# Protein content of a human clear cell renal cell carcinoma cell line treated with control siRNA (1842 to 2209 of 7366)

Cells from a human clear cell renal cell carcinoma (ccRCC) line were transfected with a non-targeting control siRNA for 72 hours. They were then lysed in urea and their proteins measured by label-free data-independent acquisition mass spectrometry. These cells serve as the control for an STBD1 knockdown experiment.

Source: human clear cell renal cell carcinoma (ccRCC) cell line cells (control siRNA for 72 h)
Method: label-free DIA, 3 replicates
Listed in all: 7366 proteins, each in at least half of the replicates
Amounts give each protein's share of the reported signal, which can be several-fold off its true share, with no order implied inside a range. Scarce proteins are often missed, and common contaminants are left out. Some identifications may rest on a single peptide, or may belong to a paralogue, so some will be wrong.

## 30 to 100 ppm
AASDHPPT – L-aminoadipate-semialdehyde dehydrogenase-phosphopantetheinyl transferase
ABHD10 – Palmitoyl-protein thioesterase ABHD10, mitochondrial
ACACA – Acetyl-CoA carboxylase 1
ACAD9 – Complex I assembly factor ACAD9, mitochondrial
ACBD3 – Golgi resident protein GCP60
ACSF2 – Medium-chain acyl-CoA ligase ACSF2, mitochondrial
ACYP1 – Acylphosphatase-1
ADSL – Adenylosuccinate lyase
AK3 – GTP:AMP phosphotransferase AK3, mitochondrial
AK6 – Adenylate kinase isoenzyme 6
AKR7A2 – Aflatoxin B1 aldehyde reductase member 2
ALDH3A2 – Aldehyde dehydrogenase family 3 member A2
ALG1 – Chitobiosyldiphosphodolichol beta-mannosyltransferase
ALG13 – UDP-N-acetylglucosamine transferase subunit ALG13
ANO10 – Anoctamin-10
AP2A2 – AP-2 complex subunit alpha-2
ARGLU1 – Arginine and glutamate-rich protein 1
ARL1 – ADP-ribosylation factor-like protein 1
ARL2 – ADP-ribosylation factor-like protein 2
ARL6IP1 – ADP-ribosylation factor-like protein 6-interacting protein 1
ASL – Argininosuccinate lyase
ATAD1 – Outer mitochondrial transmembrane helix translocase
ATAD3A – ATPase family AAA domain-containing protein 3A
ATG3 – Ubiquitin-like-conjugating enzyme ATG3
ATP5PF – ATP synthase peripheral stalk subunit F6, mitochondrial
ATP6AP1 – V-type proton ATPase subunit S1
ATP6V1C1 – V-type proton ATPase subunit C 1
ATP6V1H – V-type proton ATPase subunit H
BAD – Bcl2-associated agonist of cell death
BAG3 – BAG family molecular chaperone regulator 3
BRIX1 – Ribosome biogenesis protein BRX1 homolog
BZW2 – eIF5-mimic protein 1
C12orf57 – Protein C10
C3 – Complement C3
CAMK2D – Calcium/calmodulin-dependent protein kinase type II subunit delta
CASP4 – Caspase-4
CCDC50 – Coiled-coil domain-containing protein 50
CCDC86 – Coiled-coil domain-containing protein 86
CD47 – Leukocyte surface antigen CD47
CDC123 – Translation initiation factor eIF2 assembly protein
CDC34/UBE2R2 – Ubiquitin-conjugating enzyme E2 R1
CDC42EP1 – Cdc42 effector protein 1
CDK1 – Cyclin-dependent kinase 1
CEP170 – Centrosomal protein of 170 kDa
CEPT1 – Choline/ethanolaminephosphotransferase 1
CFAP20 – Cilia- and flagella-associated protein 20
CHMP2A – Charged multivesicular body protein 2a
CHMP4A – Charged multivesicular body protein 4a
CLINT1 – Clathrin interactor 1
CLIP1 – CAP-Gly domain-containing linker protein 1
CMBL – Carboxymethylenebutenolidase homolog
CNOT1 – CCR4-NOT transcription complex subunit 1
CNOT2 – CCR4-NOT transcription complex subunit 2
CNTNAP1 – Contactin-associated protein 1
COPRS – Coordinator of PRMT5 and differentiation stimulator
COPS7B – COP9 signalosome complex subunit 7b
CORO7 – Coronin-7
CRTAP – Cartilage-associated protein
CST3 – Cystatin-C
CTNND1 – Catenin delta-1
CTSA – Lysosomal protective protein
CYB5A – Cytochrome b5
CYB5B – Cytochrome b5 type B
CYB5R2 – NADH-cytochrome b5 reductase 2
DCAF13 – DDB1- and CUL4-associated factor 13
DCTN5 – Dynactin subunit 5
DCTPP1 – dCTP pyrophosphatase 1
DDAH1/DDAH2 – N(G),N(G)-dimethylarginine dimethylaminohydrolase 1
DDB2 – DNA damage-binding protein 2
DDX24 – ATP-dependent RNA helicase DDX24
DERL1 – Derlin-1
DHX37 – Probable ATP-dependent RNA helicase DHX37
DIAPH1 – Protein diaphanous homolog 1
DIS3 – Exosome complex exonuclease RRP44
DLG1 – Disks large homolog 1
DNAH14 – Dynein axonemal heavy chain 14
DNAJC3 – DnaJ homolog subfamily C member 3
DNPH1 – 5-hydroxymethyl-dUMP N-hydrolase
DPP9 – Dipeptidyl peptidase 9
DTX4 – E3 ubiquitin-protein ligase DTX4
EBP – 3-beta-hydroxysteroid-Delta(8),Delta(7)-isomerase
ECHDC1 – Ethylmalonyl-CoA decarboxylase
ECPAS – Proteasome adapter and scaffold protein ECM29
EIF2AK2 – Interferon-induced, double-stranded RNA-activated protein kinase
EIF2B5 – Translation initiation factor eIF2B subunit epsilon
ELAC2 – Zinc phosphodiesterase ELAC protein 2
EMC2 – ER membrane protein complex subunit 2
EMC4 – ER membrane protein complex subunit 4
EMC7 – Endoplasmic reticulum membrane protein complex subunit 7
EML4 – Echinoderm microtubule-associated protein-like 4
ENO2 – Gamma-enolase
ENY2 – Transcription and mRNA export factor ENY2
ERAL1 – GTPase Era, mitochondrial
ERBIN – Erbin
ERC1 – ELKS/Rab6-interacting/CAST family member 1
ERGIC1 – Endoplasmic reticulum-Golgi intermediate compartment protein 1
ERO1B/ERO1A – ERO1-like protein beta
ESYT2 – Extended synaptotagmin-2
EXOSC4 – Exosome complex component RRP41
FAF1 – FAS-associated factor 1
FAF2 – FAS-associated factor 2
FAH – Fumarylacetoacetase
FAHD1 – Oxaloacetate tautomerase FAHD1, mitochondrial
FAHD2A – Oxaloacetate tautomerase FAHD2A, mitochondrial
FAM114A2 – Protein FAM114A2
FAM162A – Protein FAM162A
FAM3C – Protein FAM3C
FAM98A – Protein FAM98A
FAM98B – Protein FAM98B
FIS1 – Mitochondrial fission 1 protein
FLOT1 – Flotillin-1
FLYWCH1/FLYWCH2 – FLYWCH-type zinc finger-containing protein 1
FMNL2 – Formin-like protein 2
FTH1 – Ferritin heavy chain
FYCO1 – FYVE and coiled-coil domain-containing protein 1
GALNT2 – Polypeptide N-acetylgalactosaminyltransferase 2
GBA1 – Lysosomal acid glucosylceramidase
GCLM – Glutamate--cysteine ligase regulatory subunit
GEMIN5 – Gem-associated protein 5
GET4 – Golgi to ER traffic protein 4 homolog
GFM1 – Elongation factor G, mitochondrial
GFUS – GDP-L-fucose synthase
GGCT – Gamma-glutamylcyclotransferase
GHITM – Growth hormone-inducible transmembrane protein
GLTP – Glycolipid transfer protein
GMPPB – Mannose-1-phosphate guanylyltransferase catalytic subunit beta
GNL2 – Nucleolar GTP-binding protein 2
GOLM2 – Protein GOLM2
GPKOW – G-patch domain and KOW motifs-containing protein
GRN – Progranulin
GRWD1 – Glutamate-rich WD repeat-containing protein 1
GTF2F1 – General transcription factor IIF subunit 1
HAGH – Hydroxyacylglutathione hydrolase, mitochondrial
HAT1 – Histone acetyltransferase type B catalytic subunit
HDDC2 – 5'-deoxynucleotidase HDDC2
HDGFL2 – Hepatoma-derived growth factor-related protein 2
HMBS – Porphobilinogen deaminase
HSPA2 – Heat shock-related 70 kDa protein 2
HTATSF1 – 17S U2 SnRNP complex component HTATSF1
HTRA2 – Serine protease HTRA2, mitochondrial
IDE – Insulin-degrading enzyme
IDH3B – Isocitrate dehydrogenase [NAD] subunit beta, mitochondrial
IDH3G – Isocitrate dehydrogenase [NAD] subunit gamma, mitochondrial
ILKAP – Integrin-linked kinase-associated serine/threonine phosphatase 2C
ILVBL – 2-hydroxyacyl-CoA lyase 2
IMP3 – U3 small nucleolar ribonucleoprotein protein IMP3
ISCU – Iron-sulfur cluster assembly enzyme ISCU
IST1 – IST1 homolog
ITPA – Inosine triphosphate pyrophosphatase
ITPR3 – Inositol 1,4,5-trisphosphate-gated calcium channel ITPR3
ITPRID2 – Protein ITPRID2
IVD – Isovaleryl-CoA dehydrogenase, mitochondrial
IWS1 – Protein IWS1 homolog
KIFBP – KIF-binding protein
KPNA7 – Importin subunit alpha-8
LAGE3 – EKC/KEOPS complex subunit LAGE3
LAMB3 – Laminin subunit beta-3
LAMTOR3 – Ragulator complex protein LAMTOR3
LLPH – Protein LLP homolog
LNPEP – Leucyl-cystinyl aminopeptidase
LNPK – Endoplasmic reticulum junction formation protein lunapark
LRBA – Lipopolysaccharide-responsive and beige-like anchor protein
MAGED2 – Melanoma-associated antigen D2
MEPCE – 7SK snRNA methylphosphate capping enzyme
MGST1 – Microsomal glutathione S-transferase 1
MIEN1 – Migration and invasion enhancer 1
MLF2 – Myeloid leukemia factor 2
MOB4 – MOB-like protein phocein
MOV10 – Helicase MOV-10
MRPL18 – Large ribosomal subunit protein uL18m
MRPL19 – Large ribosomal subunit protein bL19m
MRPL2 – Large ribosomal subunit protein uL2m
MRPL20 – Large ribosomal subunit protein bL20m
MRPL23 – Large ribosomal subunit protein uL23m
MRPL27 – Large ribosomal subunit protein bL27m
MRPL4 – Large ribosomal subunit protein uL4m
MRPL53 – Large ribosomal subunit protein mL53
MRPS11 – Small ribosomal subunit protein uS11m
MRPS12 – Small ribosomal subunit protein uS12m
MRPS18A – Large ribosomal subunit protein mL66
MRPS26 – Small ribosomal subunit protein mS26
MSH6 – DNA mismatch repair protein Msh6
MTFP1 – Mitochondrial fission process protein 1
MTHFD1L – Monofunctional C1-tetrahydrofolate synthase, mitochondrial
MTX1 – Metaxin-1
MYCBP – c-Myc-binding protein
MYEF2 – Myelin expression factor 2
MYH8/MYH9/MYH10/… – Myosin-8
MYL3 – Myosin light chain 3
MYLK4/MYLK2 – Myosin light chain kinase family member 4
NAA16/NAA15 – N-alpha-acetyltransferase 16, NatA auxiliary subunit
NAGA – Alpha-N-acetylgalactosaminidase
NCBP1 – Nuclear cap-binding protein subunit 1
NCKAP1 – Nck-associated protein 1
NCOA5 – Nuclear receptor coactivator 5
NDRG3 – Protein NDRG3
NDUFA11 – NADH dehydrogenase [ubiquinone] 1 alpha subcomplex subunit 11
NDUFA5 – NADH dehydrogenase [ubiquinone] 1 alpha subcomplex subunit 5
NDUFA9 – NADH dehydrogenase [ubiquinone] 1 alpha subcomplex subunit 9, mitochondrial
NDUFAF3 – NADH dehydrogenase [ubiquinone] 1 alpha subcomplex assembly factor 3
NDUFS2 – NADH dehydrogenase [ubiquinone] iron-sulfur protein 2, mitochondrial
NDUFS7 – NADH dehydrogenase [ubiquinone] iron-sulfur protein 7, mitochondrial
NDUFS8 – NADH dehydrogenase [ubiquinone] iron-sulfur protein 8, mitochondrial
NHLRC2 – NHL repeat-containing protein 2
NIPSNAP1 – Protein NipSnap homolog 1
NME3 – Nucleoside diphosphate kinase 3
NMT2/NMT1 – Glycylpeptide N-tetradecanoyltransferase 2
NNT – NAD(P) transhydrogenase, mitochondrial
NOSIP – Nitric oxide synthase-interacting protein
NPTN – Neuroplastin
NRM – Nurim
NUP155 – Nuclear pore complex protein Nup155
NUP160 – Nuclear pore complex protein Nup160
NUP205 – Nuclear pore complex protein Nup205
NUP214 – Nuclear pore complex protein Nup214
NUP37 – Nucleoporin Nup37
OGFR – Opioid growth factor receptor
P3H1 – Prolyl 3-hydroxylase 1
PACS1 – Phosphofurin acidic cluster sorting protein 1
PACSIN2 – Protein kinase C and casein kinase substrate in neurons protein 2
PAIP1 – Polyadenylate-binding protein-interacting protein 1
PARN – Poly(A)-specific ribonuclease PARN
PCK2 – Phosphoenolpyruvate carboxykinase [GTP], mitochondrial
PCYOX1 – Prenylcysteine oxidase 1
PDE1C – Dual specificity calcium/calmodulin-dependent 3',5'-cyclic nucleotide phosphodiesterase 1C
PDLIM2 – PDZ and LIM domain protein 2
PDLIM7 – PDZ and LIM domain protein 7
PICALM – Phosphatidylinositol-binding clathrin assembly protein
PIGT – GPI-anchor transamidase component PIGT
PITPNB – Phosphatidylinositol transfer protein beta isoform
PLAT – Tissue-type plasminogen activator
PLOD1 – Procollagen-lysine,2-oxoglutarate 5-dioxygenase 1
PMPCA – Mitochondrial-processing peptidase subunit alpha
PNPO – Pyridoxine-5'-phosphate oxidase
POLR1G – DNA-directed RNA polymerase I subunit RPA34
POLR2L – DNA-directed RNA polymerases I, II, and III subunit RPABC5
PPAT – Amidophosphoribosyltransferase
PPCS – Phosphopantothenate--cysteine ligase
PPL – Periplakin
PPME1 – Protein phosphatase methylesterase 1
PPP2R5C/PPP2R5D – Serine/threonine-protein phosphatase 2A 56 kDa regulatory subunit gamma isoform
PPP2R5D – Serine/threonine-protein phosphatase 2A 56 kDa regulatory subunit delta isoform
PPP3CA – Protein phosphatase 3 catalytic subunit alpha
PPP3CB/PPP3CA – Serine/threonine-protein phosphatase 2B catalytic subunit beta isoform
PPP4C – Serine/threonine-protein phosphatase 4 catalytic subunit
PREP – Prolyl endopeptidase
PRKAA1 – 5'-AMP-activated protein kinase catalytic subunit alpha-1
PROCR – Endothelial protein C receptor
PRPF3 – U4/U6 small nuclear ribonucleoprotein Prp3
PSMD5 – 26S proteasome non-ATPase regulatory subunit 5
PSMG2 – Proteasome assembly chaperone 2
PTCD3 – Small ribosomal subunit protein mS39
PTPN12 – Tyrosine-protein phosphatase non-receptor type 12
PTPN23 – Tyrosine-protein phosphatase non-receptor type 23
PTRHD1 – Putative peptidyl-tRNA hydrolase PTRHD1
PWP2 – Periodic tryptophan protein 2 homolog
Q6ZSR9 – Uncharacterized protein FLJ45252
Q8N1Y9 – Putative uncharacterized protein FLJ37218
QDPR – Dihydropteridine reductase
RAB14 – Ras-related protein Rab-14
RAB35 – Ras-related protein Rab-35
RAB3B – Ras-related protein Rab-3B
RAB8B – Ras-related protein Rab-8B
RAE1 – mRNA export factor RAE1
RAP1GDS1 – Rap1 GTPase-GDP dissociation stimulator 1
RAP2A/RAP2B/RAP2C – Ras-related protein Rap-2a
RAPH1 – Ras-associated and pleckstrin homology domains-containing protein 1
RBBP9 – Serine hydrolase RBBP9
RBFOX2 – RNA binding protein fox-1 homolog 2
RBM10 – RNA-binding protein 10
RBM28 – RNA-binding protein 28
RBM3 – RNA-binding protein 3
RBM34 – RNA-binding protein 34
REEP5 – Receptor expression-enhancing protein 5
RFC2 – Replication factor C subunit 2
RFC5 – Replication factor C subunit 5
RP2 – Protein XRP2
RPA1 – Replication protein A 70 kDa DNA-binding subunit
RSL24D1 – Probable ribosome biogenesis protein RLP24
RTN3 – Reticulon-3
S100A16 – Protein S100-A16
SAP30BP – SAP30-binding protein
SAR1B – Small COPII coat GTPase SAR1B
SARS2 – Serine--tRNA ligase, mitochondrial
SART1 – U4/U6.U5 tri-snRNP-associated protein 1
SCARB1 – Scavenger receptor class B member 1
SCARB2 – Lysosome membrane protein 2
SCCPDH – Saccharopine dehydrogenase-like oxidoreductase
SCIN – Scinderin
SEC23IP – SEC23-interacting protein
SEC62 – Translocation protein SEC62
SEC63 – Translocation protein SEC63 homolog
SENP3 – Sentrin-specific protease 3
SF3A2 – Splicing factor 3A subunit 2
SGTB – Small glutamine-rich tetratricopeptide repeat-containing protein beta
SKIC8 – Superkiller complex protein 8
SLC2A1 – Solute carrier family 2, facilitated glucose transporter member 1
SLC38A1 – Sodium-coupled neutral amino acid symporter 1
SLC7A1 – High affinity cationic amino acid transporter 1
SLK – STE20-like serine/threonine-protein kinase
SLTM – SAFB-like transcription modulator
SLX9 – Ribosome biogenesis protein SLX9 homolog
SMAP2 – Stromal membrane-associated protein 2
SMG8 – Nonsense-mediated mRNA decay factor SMG8
SMNDC1 – Survival of motor neuron-related-splicing factor 30
SNRNP40 – U5 small nuclear ribonucleoprotein 40 kDa protein
SNRPC – U1 small nuclear ribonucleoprotein C
SNRPE – Small nuclear ribonucleoprotein E
SNX5 – Sorting nexin-5
SPTLC1 – Serine palmitoyltransferase 1
SPTLC2 – Serine palmitoyltransferase 2
SRPK1 – SRSF protein kinase 1
SRXN1 – Sulfiredoxin-1
STAM – Signal transducing adapter molecule 1
STEAP3 – Metalloreductase STEAP3
SUPT5H – Transcription elongation factor SPT5
SUPV3L1 – ATP-dependent RNA helicase SUPV3L1, mitochondrial
SWAP70 – Switch-associated protein 70
SYAP1 – Synapse-associated protein 1
TBC1D15 – TBC1 domain family member 15
TBK1 – Serine/threonine-protein kinase TBK1
TBL3 – Transducin beta-like protein 3
TBRG4 – FAST kinase domain-containing protein 4
TGOLN2 – Trans-Golgi network integral membrane protein 2
THOC1 – THO complex subunit 1
TIMM50 – Mitochondrial import inner membrane translocase subunit TIM50
TJAP1 – Tight junction-associated protein 1
TM9SF2 – Transmembrane 9 superfamily member 2
TMED5 – Transmembrane emp24 domain-containing protein 5
TMEM230 – Transmembrane protein 230
TMEM258 – Dolichyl-diphosphooligosaccharide--protein glycosyltransferase subunit TMEM258
TMEM87B – Transmembrane protein 87B
TMOD1/TMOD3 – Tropomodulin-1
TMUB1 – Transmembrane and ubiquitin-like domain-containing protein 1
TNFRSF10B – Tumor necrosis factor receptor superfamily member 10B
TOMM5 – Mitochondrial import receptor subunit TOM5 homolog
TOP2A/TOP2B – DNA topoisomerase 2-alpha
TP53BP1 – TP53-binding protein 1
TPD52 – Tumor protein D52
TSEN15 – tRNA-splicing endonuclease subunit Sen15
TSG101 – Tumor susceptibility gene 101 protein
TSSC4 – U5 small nuclear ribonucleoprotein TSSC4
TTLL12 – Tubulin--tyrosine ligase-like protein 12
TTN – Titin
UBA5 – Ubiquitin-like modifier-activating enzyme 5
UBE2A – Ubiquitin-conjugating enzyme E2 A
UBE2E1/UBE2E3/UBE2E2 – Ubiquitin-conjugating enzyme E2 E1
UBE2G2 – Ubiquitin-conjugating enzyme E2 G2
UCHL5 – Ubiquitin carboxyl-terminal hydrolase isozyme L5
UFC1 – Ubiquitin-fold modifier-conjugating enzyme 1
UTP14A – U3 small nucleolar RNA-associated protein 14 homolog A
UTP4 – U3 small nucleolar RNA-associated protein 4 homolog
VAC14 – Protein VAC14 homolog
VAMP3 – Vesicle-associated membrane protein 3
VKORC1L1 – Vitamin K epoxide reductase complex subunit 1-like protein 1
VTI1B – Vesicle transport through interaction with t-SNAREs homolog 1B
WDR3 – WD repeat-containing protein 3
WDR33 – pre-mRNA 3' end processing protein WDR33
WNK1 – Serine/threonine-protein kinase WNK1
XPNPEP1 – Xaa-Pro aminopeptidase 1
XPO7 – Exportin-7
YLPM1 – YLP motif-containing protein 1
YRDC – Threonylcarbamoyl-AMP synthase
YTHDC1 – YTH domain-containing protein 1
ZC3H14 – Zinc finger CCCH domain-containing protein 14
ZC3HAV1 – Zinc finger CCCH-type antiviral protein 1
ZNF326 – DBIRD complex subunit ZNF326
ZNF638 – Zinc finger protein 638